**Light-dependent photo-proximity labeling around GRID2 in living mouse cerebellum with a hydrazide desthiobiotin reagent (100 mA)**

A photosensitizer was attached to a nanobody against the glutamate receptor delta-2 subunit (GRID2) in the mouse cerebellum. A hydrazide–PEG4–desthiobiotin labeling reagent was injected, and the region was irradiated to tag nearby proteins. Biotin-tagged proteins were enriched from the tissue. The comparison is against cerebellum that received the same reagents without irradiation.

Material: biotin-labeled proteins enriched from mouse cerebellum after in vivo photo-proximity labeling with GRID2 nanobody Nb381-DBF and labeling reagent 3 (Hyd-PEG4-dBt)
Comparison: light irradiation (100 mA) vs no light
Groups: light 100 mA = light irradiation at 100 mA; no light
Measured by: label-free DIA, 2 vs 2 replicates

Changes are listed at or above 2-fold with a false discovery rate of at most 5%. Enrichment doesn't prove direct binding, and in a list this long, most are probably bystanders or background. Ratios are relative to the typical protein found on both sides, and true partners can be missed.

Of 3078 proteins compared, 147 were enriched.

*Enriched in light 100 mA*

| Gene | Description | Factor | Consistent replicates |
| --- | --- | --- | --- |
| Grm4 | Metabotropic glutamate receptor 4 | 18-fold | 2/2 |
| Grid2 | Glutamate receptor ionotropic, delta-2 | 18-fold | 2/2 |
| Elfn2 | Protein phosphatase 1 regulatory subunit 29 | 16-fold | 2/2 |
| Nrxn2 | Neurexin-2 | 14-fold | 2/2 |
| Olfm1 | Noelin | 12-fold | 2/2 |
| Thsd7a | Thrombospondin type-1 domain-containing protein 7A | 11-fold | 2/2 |
| Shisa6 | Protein shisa-6 | 11-fold | 2/2 |
| Tmem132a | Transmembrane protein 132A | 11-fold | 2/2 |
| Grm6 | Metabotropic glutamate receptor 6 | 11-fold | 2/2 |
| Nrxn1 | Neurexin-1 | 10-fold | 2/2 |
| Cdh2 | Cadherin-2 | 9.8-fold | 2/2 |
| Cacna2d2 | Voltage-dependent calcium channel subunit alpha-2/delta-2 | 8.8-fold | 2/2 |
| Cbln1 | Cerebellin-1 | 8.5-fold | 2/2 |
| Gria3 | Glutamate receptor 3 | 8.5-fold | 2/2 |
| Cacna2d3 | Voltage-dependent calcium channel subunit alpha-2/delta-3 | 8.5-fold | 2/2 |
| Grid1 | Glutamate receptor ionotropic, delta-1 | 8.2-fold | 2/2 |
| Adgrb3 | Adhesion G protein-coupled receptor B3 | 8-fold | 2/2 |
| Fat2 | Protocadherin Fat 2 | 7.7-fold | 2/2 |
| Lingo1 | Leucine-rich repeat and immunoglobulin-like domain-containing nogo receptor-interacting protein 1 | 7.6-fold | 2/2 |
| Syt9 | Synaptotagmin-9 | 7.6-fold | 2/2 |
| Cbln3 | Cerebellin-3 | 7.5-fold | 2/2 |
| Ca10 | Carbonic anhydrase-related protein 10 | 7.3-fold | 2/2 |
| Igsf21 | Immunoglobulin superfamily member 21 | 7.3-fold | 2/2 |
| Arsa | Arylsulfatase A | 7-fold | 2/2 |
| Nlgn2 | Neuroligin-2 | 6.5-fold | 2/2 |
| Gpc1 | Glypican-1 | 6.4-fold | 2/2 |
| Lrrc4b | Leucine-rich repeat-containing protein 4B | 6.3-fold | 2/2 |
| Ptprd | Receptor-type tyrosine-protein phosphatase delta | 6.2-fold | 2/2 |
| Ptprs | Receptor-type tyrosine-protein phosphatase S | 6.1-fold | 2/2 |
| Prnp | Major prion protein | 6-fold | 2/2 |
| Olfm3 | Noelin-3 | 6-fold | 2/2 |
| Slc22a23 | Solute carrier family 22 member 23 | 5.9-fold | 2/2 |
| Unc5c | Netrin receptor UNC5C | 5.6-fold | 2/2 |
| Gabbr1 | Gamma-aminobutyric acid type B receptor subunit 1 | 5.5-fold | 2/2 |
| Il1rap | Interleukin-1 receptor accessory protein | 5.5-fold | 2/2 |
| Grm1 | Metabotropic glutamate receptor 1 | 5.4-fold | 2/2 |
| Gria2 | Glutamate receptor 2 | 5-fold | 2/2 |
| Trhde | Thyrotropin-releasing hormone-degrading ectoenzyme | 4.9-fold | 2/2 |
| Ptk7 | Inactive tyrosine-protein kinase 7 | 4.6-fold | 2/2 |
| Vldlr | Very low-density lipoprotein receptor | 4.6-fold | 2/2 |
| Lingo3 | Leucine-rich repeat and immunoglobulin-like domain-containing nogo receptor-interacting protein 3 | 4.4-fold | 2/2 |
| Ntrk3 | NT-3 growth factor receptor | 4.3-fold | 2/2 |
| Nlgn3 | Neuroligin-3 | 4.3-fold | 2/2 |
| Ptgds | Prostaglandin-H2 D-isomerase | 4.2-fold | 2/2 |
| Arhgef33 | Rho guanine nucleotide exchange factor 33 | 4.1-fold | 2/2 |
| Clec2l | C-type lectin domain family 2 member L | 4.1-fold | 2/2 |
| Unc5b | Netrin receptor UNC5B | 4.1-fold | 2/2 |
| Cr1l | Complement component receptor 1-like protein | 4.1-fold | 2/2 |
| Syt3 | Synaptotagmin-3 | 4-fold | 2/2 |
| Kirrel3 | Kin of IRRE-like protein 3 | 4-fold | 2/2 |
| Gabbr2 | Gamma-aminobutyric acid type B receptor subunit 2 | 3.9-fold | 2/2 |
| Adgrl3 | Adhesion G protein-coupled receptor L3 | 3.8-fold | 2/2 |
| Brinp1 | BMP/retinoic acid-inducible neural-specific protein 1 | 3.8-fold | 2/2 |
| Itgb1 | Integrin beta-1 | 3.6-fold | 2/2 |
| Grid2ip | Delphilin | 3.6-fold | 2/2 |
| Clstn1 | Calsyntenin-1 | 3.6-fold | 2/2 |
| Nrcam | Neuronal cell adhesion molecule | 3.5-fold | 2/2 |
| Ptprm | Receptor-type tyrosine-protein phosphatase mu | 3.5-fold | 2/2 |
| Fzd7 | Frizzled-7 | 3.5-fold | 2/2 |
| Cntfr | Ciliary neurotrophic factor receptor subunit alpha | 3.5-fold | 2/2 |
| Spon1 | Spondin-1 | 3.5-fold | 2/2 |
| Dpp10 | Inactive dipeptidyl peptidase 10 | 3.4-fold | 2/2 |
| Cntnap4 | Contactin-associated protein-like 4 | 3.4-fold | 2/2 |
| Plxna1 | Plexin-A1 | 3.4-fold | 2/2 |
| Ncam2 | Neural cell adhesion molecule 2 | 3.4-fold | 2/2 |
| Dlgap4 | Disks large-associated protein 4 | 3.4-fold | 2/2 |
| Tenm1 | Teneurin-1 | 3.3-fold | 2/2 |
| Itga3 | Integrin alpha-3 | 3.3-fold | 2/2 |
| Gria1 | Glutamate receptor 1 | 3.3-fold | 2/2 |
| Thy1 | Thy-1 membrane glycoprotein | 3.3-fold | 2/2 |
| Nptx1 | Neuronal pentraxin-1 | 3.2-fold | 2/2 |
| Astn2 | Astrotactin-2 | 3.2-fold | 2/2 |
| Neto2 | Neuropilin and tolloid-like protein 2 | 3.1-fold | 2/2 |
| Mcam | Cell surface glycoprotein MUC18 | 3-fold | 2/2 |
| Nt5e | 5'-nucleotidase | 3-fold | 2/2 |
| Shank2 | SH3 and multiple ankyrin repeat domains protein 2 | 3-fold | 2/2 |
| Shank1 | SH3 and multiple ankyrin repeat domains protein 1 | 3-fold | 2/2 |
| Lamb2 | Laminin subunit beta-2 | 3-fold | 2/2 |
| Phf2 | Lysine-specific demethylase PHF2 | 2.9-fold | 2/2 |
| Adgrl1 | Adhesion G protein-coupled receptor L1 | 2.8-fold | 2/2 |
| Grin1 | Glutamate receptor ionotropic, NMDA 1 | 2.8-fold | 2/2 |
| Cntn6 | Contactin-6 | 2.7-fold | 2/2 |
| Nid1 | Nidogen-1 | 2.7-fold | 2/2 |
| Hspg2 | Basement membrane-specific heparan sulfate proteoglycan core protein | 2.7-fold | 2/2 |
| Nlgn4l | Neuroligin 4-like | 2.6-fold | 2/2 |
| Omg | Oligodendrocyte-myelin glycoprotein | 2.6-fold | 2/2 |
| Atrn | Attractin | 2.6-fold | 2/2 |
| Cacna2d1 | Voltage-dependent calcium channel subunit alpha-2/delta-1 | 2.6-fold | 2/2 |
| Plxnb2 | Plexin-B2 | 2.6-fold | 2/2 |
| Slc6a11 | Sodium- and chloride-dependent GABA transporter 3 | 2.6-fold | 2/2 |
| Igsf9b | Protein turtle homolog B | 2.5-fold | 2/2 |
| Sema7a | Semaphorin-7A | 2.5-fold | 2/2 |
| Neo1 | Neogenin | 2.4-fold | 2/2 |
| Cd200 | OX-2 membrane glycoprotein | 2.4-fold | 2/2 |
| Itgav | Integrin alpha-V | 2.4-fold | 2/2 |
| Adam23 | Disintegrin and metalloproteinase domain-containing protein 23 | 2.4-fold | 2/2 |
| Gpld1 | Phosphatidylinositol-glycan-specific phospholipase D | 2.4-fold | 2/2 |
| Trpc3 | Short transient receptor potential channel 3 | 2.3-fold | 2/2 |
| Syngap1 | Ras/Rap GTPase-activating protein SynGAP | 2.3-fold | 2/2 |
| Steap2 | Metalloreductase STEAP2 | 2.3-fold | 2/2 |
| Plxdc1 | Plexin domain-containing protein 1 | 2.3-fold | 2/2 |
| Ntm | Neurotrimin | 2.3-fold | 2/2 |
| Sorcs2 | VPS10 domain-containing receptor SorCS2 | 2.3-fold | 2/2 |
| Cspg5 | Chondroitin sulfate proteoglycan 5 | 2.3-fold | 2/2 |
| Tnc | Tenascin | 2.3-fold | 2/2 |
| Plxnb1 | Plexin-B1 | 2.3-fold | 2/2 |
| Gpc6 | Glypican-6 | 2.3-fold | 2/2 |
| Lrp1 | Prolow-density lipoprotein receptor-related protein 1 | 2.2-fold | 2/2 |
| Ephb1 | Ephrin type-B receptor 1 | 2.2-fold | 2/2 |
| Clstn3 | Calsyntenin-3 | 2.2-fold | 2/2 |
| Negr1 | Neuronal growth regulator 1 | 2.2-fold | 2/2 |
| Lamc1 | Laminin subunit gamma-1 | 2.2-fold | 2/2 |
| Fn1 | Fibronectin | 2.2-fold | 2/2 |
| Chl1 | Neural cell adhesion molecule L1-like protein | 2.2-fold | 2/2 |
| Hpx | Hemopexin | 2.2-fold | 2/2 |
| Fbln5 | Fibulin-5 | 2.2-fold | 2/2 |
| Cdh4 | Cadherin-4 | 2.1-fold | 2/2 |
| Gria4 | Glutamate receptor 4 | 2.1-fold | 2/2 |
| C3 | Complement C3 | 2.1-fold | 2/2 |
| Folh1 | Glutamate carboxypeptidase 2 | 2.1-fold | 2/2 |
| Kcnj11 | ATP-sensitive inward rectifier potassium channel 11 | 2.1-fold | 2/2 |
| Slc12a6 | Solute carrier family 12 member 6 | 2.1-fold | 2/2 |
| Dph1 | 2-(3-amino-3-carboxypropyl)histidine synthase subunit 1 | 2.1-fold | 2/2 |
| Lamb1 | Laminin subunit beta-1 | 2.1-fold | 2/2 |
| Dpp6 | A-type potassium channel modulatory protein DPP6 | 2.1-fold | 2/2 |
| Plxna4 | Plexin-A4 | 2-fold | 2/2 |
| Cadm4 | Cell adhesion molecule 4 | 2-fold | 2/2 |
| Grm3 | Metabotropic glutamate receptor 3 | 2-fold | 2/2 |
| Lama4 | Laminin subunit alpha-4 | 2-fold | 2/2 |
| Agrn | Agrin | 2-fold | 2/2 |
| Nipa1 | Magnesium transporter NIPA1 | 2-fold | 2/2 |

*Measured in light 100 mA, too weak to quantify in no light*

| Gene | Protein | Replicates detected |
| --- | --- | --- |
| Rtn4rl1 | Reticulon-4 receptor-like 1 | 2/2 |
| Ca11 | Carbonic anhydrase-related protein 11 | 2/2 |
| Cdh7 | Cadherin-7 | 2/2 |
| Rtn4r | Reticulon-4 receptor | 2/2 |
| Il1rapl1 | Interleukin-1 receptor accessory protein-like 1 | 2/2 |
| Nlgn1 | Neuroligin-1 | 2/2 |
| Asic2 | Acid-sensing ion channel 2 | 2/2 |
| Mmp24 | Matrix metalloproteinase-24 | 2/2 |
| Ntng1 | Netrin-G1 | 2/2 |
| Lrp8 | Low-density lipoprotein receptor-related protein 8 | 2/2 |
| Lrrtm2 | Leucine-rich repeat transmembrane neuronal protein 2 | 2/2 |
| Ajap1 | Adherens junction-associated protein 1 | 2/2 |
| Nxph3 | Neurexophilin-3 | 2/2 |
| Cdh11 | Cadherin-11 | 2/2 |
| Lrrc4c | Leucine-rich repeat-containing protein 4C | 2/2 |
| Cdh8 | Cadherin-8 | 2/2 |

Alongside GRID2, this reagent enriches many cell-surface synaptic proteins: Grm4 and Grm6, Elfn2, neurexins, cerebellins and the related receptor Grid1.